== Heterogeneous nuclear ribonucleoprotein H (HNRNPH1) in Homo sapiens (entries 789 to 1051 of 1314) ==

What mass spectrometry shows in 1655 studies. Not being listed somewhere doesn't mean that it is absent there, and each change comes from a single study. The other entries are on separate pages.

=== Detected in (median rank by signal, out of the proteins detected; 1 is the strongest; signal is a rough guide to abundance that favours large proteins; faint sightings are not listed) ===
amnion  #610 of 2100 (1 study)
aortic valve  #830 of 3800 (1 study)
HFE145 cells  #650 of 2400 (1 study)
ocular surface  #540 of 1600 (1 study)
cervix  #290 of 460 (1 study)
myocardium  #730 of 2800 (1 study)
outer foreskin  #340 of 600 (1 study)
infrarenal aorta  #660 of 2300 (1 study)
heart  #720 of 2800 (5 studies, 310 to 850)
osteoblasts  #1200 of 7100 (1 study)
hCMEC/D3 cells  #1000 of 5500 (2 studies, 140 to 1900)
RERF-LC-KJ cells  #800 of 3300 (1 study)
2-cell embryo  #1100 of 6100 (1 study)
medulla-derived Silk-Ovarioids  #340 of 580 (1 study)
motor cortex  #790 of 3000 (1 study)
MCF7 and T47D cells  #1200 of 7400 (1 study)
femoral artery  #870 of 3600 (1 study)
left atrium  #1100 of 5300 (1 study)
valve interstitial cells  #1300 of 7600 (1 study)
fibroblastic foci  #660 of 2000 (2 studies, 550 to 770)
coronary artery  #440 of 880 (1 study)
amniotic fluid cells  #700 of 2200 (2 studies, 410 to 990)
skeletal muscle fibers  #700 of 2200 (7 studies, 490 to 1500)
cortex-derived Silk-Ovarioids  #370 of 580 (1 study)
ovarian clear cell carcinoma cells  #1200 of 6100 (1 study)
MDA-MB-231-LM2 cells  #1200 of 5600 (1 study)
cerebral cortex  #1000 of 4600 (6 studies, 82 to 2800)
abdominal aorta  #380 of 600 (1 study)
colon goblet cells  #1300 of 6800 (1 study)
H292 cells  #640 of 1700 (1 study)
hippocampus  #1000 of 4100 (4 studies, 900 to 2500)
Flp-In T-REx 293 cells  #1400 of 8300 (1 study)
tumor  #1300 of 6200 (1 study)
pancreatic neuroendocrine neoplasm  #1300 of 7000 (1 study)
soleus muscle  #1100 of 4700 (2 studies, 1000 to 1200)
epidermis of skin equivalent  #970 of 3700 (1 study)
Hs68 cells  #550 of 1200 (1 study)
sural nerve  #500 of 920 (1 study)
tumor interstitial fluid  #780 of 2200 (1 study)
GSC456 glioblastoma stem cells  #1400 of 7000 (1 study)
bone marrow mesenchymal stem cells  #1100 of 4000 (3 studies, 470 to 1700)
olfactory bulb  #870 of 2700 (1 study)
endometrial stromal cells  #590 of 1300 (1 study)
B cells  #1100 of 4400 (2 studies, 140 to 2100)
outer annulus fibrosus  #660 of 1500 (1 study)
inner foreskin  #410 of 580 (1 study)
bronchoalveolar lavage fluid  #740 of 1900 (4 studies, 360 to 950)
kidney tubules  #1200 of 5000 (1 study)
adipocytes  #1100 of 3700 (2 studies, 480 to 1600)
epiretinal membrane  #590 of 1200 (1 study)
NUGC-4 cells  #840 of 2300 (1 study)
gastric tumor tissue  #680 of 1500 (1 study)
germinal vesicle oocytes  #1400 of 6000 (1 study)
uterine fluid  #880 of 2400 (1 study)
skeletal muscle  #860 of 2300 (12 studies, middle half 610 to 1200)
frontal cortex  #1100 of 3700 (5 studies, 450 to 1600)
substantia nigra  #1000 of 3200 (4 studies, 630 to 1200)
neuroepithelial stem cells  #1000 of 3200 (1 study)
medulla oblongata  #980 of 2900 (1 study)
SNU-423 cells  #1500 of 6600 (1 study)
white matter  #840 of 2000 (6 studies, 440 to 2400)
decidua  #820 of 1900 (1 study)
skull  #1400 of 5100 (1 study)
platelets  #1100 of 3600 (2 studies, 740 to 1500)
hepatocyte-like cells  #1100 of 3300 (1 study)
breast lobules  #580 of 900 (1 study)
iPSC-derived astrocytes (Homo sapiens with JC polyomavirus)  #1700 of 7600 (1 study)
left ventricle myocardium  #1000 of 2700 (2 studies, 840 to 1200)
adrenal gland  #1600 of 6300 (3 studies, 330 to 3500)
sperm  #1300 of 4500 (4 studies, 830 to 2100)
vertebra bone marrow  #1500 of 5400 (1 study)
gastric tumor stroma  #800 of 1500 (1 study)
MCF7-TR cells  #730 of 1300 (1 study)
follicular fluid  #650 of 980 (1 study)
pleura  #1500 of 5500 (1 study)
mature scar  #780 of 1400 (1 study)
ACH-3P cells  #1100 of 2600 (1 study)
lung alveoli  #870 of 1700 (1 study)
AML blasts  #1600 of 5800 (2 studies, 85 to 3200)
OKF6/TERT1 cells  #1400 of 4100 (1 study)
bile  #990 of 2000 (2 studies, 920 to 1100)
right ventricle myocardium  #1100 of 2600 (1 study)
cultured breast cell line  #1800 of 6900 (1 study)
stratum corneum  #1300 of 3500 (1 study)
entorhinal cortex  #1600 of 4800 (1 study)
blood  #1300 of 3400 (1 study)
lymph node perfusate  #890 of 1500 (1 study)
1BR3-hTERT cells  #2100 of 7400 (1 study)
type 1 skeletal muscle fibers  #1100 of 1900 (1 study)
placenta barrier model  #2000 of 7000 (1 study)
type 2 skeletal muscle fibers  #1100 of 1900 (1 study)
dorsolateral prefrontal cortex  #1400 of 2800 (1 study)
carotid atherosclerotic plaque  #1400 of 3000 (2 studies, 530 to 2300)
prefrontal cortex  #2400 of 8500 (1 study)
tear fluid  #1400 of 3000 (3 studies, 1000 to 1600)
pancreatic stroma  #1900 of 5300 (1 study)
urine  #1300 of 2300 (1 study)
mural thrombus  #1200 of 1700 (1 study)
limbal epithelial stem cells  #1800 of 4100 (1 study)
exocrine pancreas parenchyma  #1400 of 2500 (1 study)
perirhinal cortex  #2100 of 4900 (1 study)
pelvis bone marrow  #2200 of 5500 (1 study)
temporal cortex  #2100 of 4800 (2 studies, 1500 to 2800)
lung microvascular endothelial cells  #2100 of 4600 (1 study)
CA1 region of hippocampus  #2300 of 5300 (1 study)
CHME3 cells  #2000 of 3800 (1 study)
blood platelets  #2000 of 3700 (2 studies, 1900 to 2000)
synovial membrane  #2900 of 7000 (1 study)
skull bone marrow  #2600 of 4300 (1 study)
occipital artery  #2600 of 4200 (1 study)
temporal artery  #2800 of 4200 (1 study)
A549 cells (Homo sapiens with Simian adenovirus Y25 with Severe acute respiratory syndrome coronavirus 2)  #4100 of 6400 (1 study)

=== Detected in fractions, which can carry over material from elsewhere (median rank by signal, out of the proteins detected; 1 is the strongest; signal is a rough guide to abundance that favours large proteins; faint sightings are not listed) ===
HEK293F cells, nucleus  #14 of 5100 (1 study)
naive pluripotent stem cells, chromatin  #16 of 5600 (1 study)
rhabdomyosarcoma cells, membranes  #19 of 4500 (1 study)
BEAS-2B cells, nucleus  #21 of 3600 (1 study)
cerebral cortex, sarkosyl-insoluble fraction  #19 of 1800 (1 study)
kidney organoids, extracellular matrix  #27 of 3500 (1 study)
HEK293T cells, FUS droplets  #25 of 2400 (1 study)
KBM-7 cells, chromatin  #30 of 3200 (1 study)
Jurkat cells, nucleus  #24 of 1900 (1 study)
K562 cells, lysosomal insoluble fraction  #34 of 3600 (1 study)
HEK293 cells, nucleoplasm  #35 of 3700 (2 studies, 30 to 40)
HEK293 cells, Sarkosyl-soluble fraction  #34 of 3300 (1 study)
MDA-MB-231 cells, nucleus  #44 of 4600 (1 study)
REH cells, nucleus  #26 of 1400 (1 study)
kidney organoids, cellular fraction  #46 of 4100 (1 study)
KU812 cells, RNA-binding proteome  #27 of 1400 (1 study)
SU-DHL-5 cells, chromatin  #44 of 3400 (1 study)
HEK293 cells, chromatin  #55 of 4500 (1 study)
fetal cortex cerebroids, soluble ECM fraction  #59 of 2800 (1 study)
HD-MB03 cells, nucleus  #52 of 2200 (1 study)
U2OS cells, chromatin  #81 of 4400 (2 studies, 37 to 120)
HCT116 cells, nucleus  #68 of 3100 (4 studies, 46 to 160)
KG-1a cells, SMA-resistant membranes  #67 of 2700 (1 study)
KE-37 cells, centrosomes  #77 of 3000 (1 study)
U2OS cells, microtubule-enriched residue  #75 of 2800 (1 study)
RS4;11 cells, cell surface  #73 of 2600 (1 study)
A549 cells, nucleus  #57 of 1500 (1 study)
U2OS cells, nucleus  #72 of 2300 (2 studies, 58 to 85)
SH-SY5Y cells, extracellular neuromelanin-like granules  #72 of 1900 (1 study)
H1299 cells, nuclear inclusions  #96 of 3300 (1 study)
16HBE14o- cells, microvesicles  #100 of 3800 (1 study)
RPE1 cells, chromatin  #120 of 4600 (1 study)
fibroblasts, nucleus (Homo sapiens with Murine respirovirus)  #150 of 6600 (1 study)
HEK293 cells, nucleus  #66 of 1200 (1 study)
fibroblasts, nucleus  #160 of 6600 (1 study)
MEG-01 cells, secretome  #95 of 2300 (1 study)
MIA PaCa-2 cells, membranes  #96 of 2300 (1 study)
stomach, ultrafiltrate below 10 kDa  #83 of 1700 (1 study)
virions (Zaire ebolavirus with Homo sapiens)  #120 of 3300 (1 study)
U2OS cells, SDS-insoluble fraction  #65 of 1000 (1 study)
glioblastoma cells, mitochondria-associated membranes  #180 of 7500 (1 study)
frontal cortex, sarkosyl-insoluble fraction  #97 of 2100 (1 study)
EBV B lymphoblastoid cells, cell surface  #110 of 2700 (1 study)
AMO-1 cells, cell surface  #110 of 2600 (3 studies, 86 to 190)
ARH-77 cells, cell surface  #110 of 2500 (1 study)
K562 cells, lysosomes  #140 of 3700 (1 study)
SH-SY5Y cells, cell surface  #110 of 2300 (1 study)
HAP1 cells, nucleus  #110 of 2400 (1 study)
engineered vascular tissue, ECM-enriched extract (guanidine)  #200 of 7800 (1 study)
BLaER1 cells, chromatin  #160 of 4800 (1 study)
L363 cells, cell surface  #130 of 3000 (1 study)
NGP cells, plasma membrane  #180 of 5500 (1 study)
endothelial cells, soluble fraction  #56 of 530 (1 study)
coronary artery endothelial cells, nucleus  #85 of 1200 (1 study)
H69AR cells, membranes  #72 of 830 (1 study)
Huh7 cells, nucleus  #170 of 4200 (1 study)
pancreatic cancer cell lines, nucleus  #140 of 2800 (1 study)
cerebral cortex, insoluble fraction  #96 of 1200 (1 study)
BEL-1 cells, cell surface  #130 of 2300 (1 study)
HEK293T cells, culture medium  #110 of 1600 (1 study)
Jurkat cells, SMA-resistant membranes  #110 of 1500 (1 study)
THP-1 macrophages, culture medium  #76 of 700 (2 studies, 34 to 120)
MM.1S cells, cell surface  #160 of 2900 (1 study)
HL-60 cells, nucleus  #120 of 1600 (2 studies, 21 to 220)
primary NK cells, extracellular vesicles  #130 of 1700 (1 study)
REH cells, cell surface  #150 of 2300 (1 study)
IMR-90 cells, insoluble fraction  #260 of 7300 (1 study)
HEK293 cells, polysome fractions 9-10  #170 of 2900 (1 study)
HEK293F cells, cytoplasm  #240 of 5700 (1 study)
OMM2.5 cells, extracellular vesicles  #130 of 1600 (1 study)
RPMI 8226 cells, cell surface  #170 of 2900 (2 studies, 150 to 200)
HEK293 cells, exported nanoparticle-condensate complexes  #160 of 2500 (1 study)
trophectoderm stem cells, cell surface  #100 of 1000 (1 study)
keratinocytes, integrin adhesion complexes  #130 of 1500 (1 study)
MCF-7 cells, extracellular vesicles  #130 of 1500 (2 studies, 91 to 180)
LS1034 cells, culture medium  #260 of 5700 (1 study)
SUP-B15 cells, cell surface  #170 of 2300 (1 study)
AC16 cells, extracellular vesicles  #160 of 2000 (1 study)
BV-173 cells, cell surface  #180 of 2500 (1 study)
liver, RIPA-insoluble fraction  #140 of 1600 (1 study)
HEK293 cells, polysome fractions 11-20  #170 of 2300 (1 study)
fetal cortex cerebroids, cellular CHAPS-soluble fraction  #190 of 2700 (1 study)
THP-1 cells, culture medium  #160 of 2000 (1 study)
fetal cortex cerebroids, insoluble extracellular matrix fraction  #190 of 2500 (1 study)
LAPC-4 cells, extracellular vesicles  #280 of 5600 (1 study)
KOPN-8 cells, cell surface  #180 of 2100 (1 study)
mammary epithelial cells, ribosomes  #120 of 880 (1 study)
HEK293T cells, polyG inclusions  #89 of 520 (1 study)
umbilical vein endothelial cells, mitochondria  #220 of 2900 (1 study)
breast cancer bone metastatic cells, Dact1 condensates  #130 of 1100 (1 study)
HL-60 cells, SMA-resistant membranes  #150 of 1400 (1 study)
brain microvascular endothelial cells, culture medium  #170 of 1700 (1 study)
myoblasts, membranes  #220 of 3000 (1 study)
apoptotic bodies, extracellular vesicles  #190 of 2200 (1 study)
1411H cells, culture medium  #130 of 990 (1 study)
HEK293F cells, sucrose cushion pellet  #190 of 2000 (1 study)
SEM cells, cell surface  #210 of 2400 (1 study)
HepG2 cells, culture medium  #140 of 1100 (1 study)
MDA-MB-231 cells, cell surface  #91 of 450 (1 study)
prostate cancer cells, culture medium  #260 of 3600 (2 studies, 200 to 310)
RPE1 cells, DNA-protein cross-links  #200 of 2200 (1 study)
cerebral cortex, microvessels  #340 of 6100 (1 study)
Expi293F cells, extracellular vesicles  #240 of 2900 (1 study)
MCF7 cells, nucleus  #140 of 980 (1 study)
brain microvessels, microvessels  #180 of 1600 (1 study)
cerebellum, extracellular matrix  #92 of 390 (1 study)
HEK293F cells, cytosol  #250 of 2900 (1 study)
H1975 cells, culture medium  #160 of 1200 (1 study)
kidney tubulointerstitium, extracellular matrix-enriched fraction  #190 of 1500 (1 study)
HEK293 cells, extracellular vesicles  #130 of 770 (1 study)
MDS-L cells, nucleus  #240 of 2400 (1 study)
HEK293T cells, SDS-insoluble fraction  #80 of 280 (1 study)
brain tumor, extracellular matrix  #89 of 340 (1 study)
T128 cells, cell surface  #250 of 2800 (1 study)
HCT116 cells, cytoplasm  #270 of 3000 (2 studies)
PNT2 cells, membranes  #270 of 3000 (1 study)
NCI-H358 tumoroids, extracellular matrix extract  #250 of 2500 (1 study)
HEK293 cells, culture medium  #250 of 2500 (1 study)
TOM-1 cells, cell surface  #240 of 2300 (1 study)
NALM-6 cells, SMA-resistant membranes  #120 of 580 (1 study)
LNCaP cells, extracellular vesicles  #310 of 3800 (1 study)
H2228 cells, culture medium  #180 of 1300 (1 study)
HUVEC, culture medium  #280 of 3100 (1 study)
retina, extracellular vesicles  #180 of 1300 (1 study)
iPSC-derived cortical neurons, insoluble fraction  #290 of 3200 (1 study)
16HBE14o- cells, microvesicles (Homo sapiens with Mycobacteroides abscessus)  #360 of 4500 (1 study)
PC-3 cells, extracellular vesicles  #320 of 3600 (1 study)
myeloma plasma cells, cell surface  #240 of 2000 (1 study)
HEK293F cells, microsomes  #320 of 3500 (1 study)
IMR-90 cells, soluble fraction  #450 of 7100 (1 study)
Jurkat cells, extracellular vesicles  #300 of 3100 (2 studies, 190 to 420)
Expi293F cells, ribosomes  #110 of 410 (1 study)
NCI-H358 cells in decellularized lung scaffold, extracellular matrix extract (Homo sapiens with Rattus norvegicus)  #300 of 3000 (1 study)
engineered vascular tissue, soluble extract  #500 of 8100 (1 study)
hippocampus, extracellular matrix  #130 of 500 (1 study)
pancreatic cancer cells, culture medium  #210 of 1300 (1 study)
HNSCC cell lines, culture medium  #310 of 3000 (1 study)
brain, sarkosyl-insoluble fraction  #290 of 2500 (1 study)
pancreatic cancer stem cells, culture medium  #220 of 1400 (1 study)
PANC-1 cells, culture medium  #310 of 2800 (1 study)
HEK293T cells, microsomes  #480 of 6400 (1 study)
OE21 cells, culture medium  #210 of 1200 (1 study)
Huh7 cells, polysomes (Homo sapiens with Poliovirus)  #190 of 990 (1 study)
foreskin fibroblasts, nucleus  #410 of 4500 (1 study)
HUVEC, extracellular matrix deposit  #260 of 1700 (1 study)
MDA-MB-231 cells, cytosol  #410 of 4200 (1 study)
HEK293 cells, cytosol  #300 of 2200 (2 studies, 190 to 410)
induced pluripotent stem cells, culture medium  #250 of 1600 (1 study)
MRC-5 cells, membranes  #340 of 2800 (1 study)
BEAS-2B cells, cytoplasm  #400 of 3800 (1 study)
HCT116 cells, membranes  #360 of 3100 (2 studies, 99 to 620)